Title: inl (inositol-3-phosphate synthase) in Neurospora crassa [Q1K6Y9]

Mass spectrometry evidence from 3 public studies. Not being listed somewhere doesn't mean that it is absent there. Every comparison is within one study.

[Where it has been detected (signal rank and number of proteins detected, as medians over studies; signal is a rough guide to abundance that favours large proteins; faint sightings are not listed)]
• cultured cells — no. 88 of 3200 (2 studies, 82 to 95)
• mycelium — no. 210 of 3600 (1 study)
• conidia — no. 1100 of 3600 (1 study)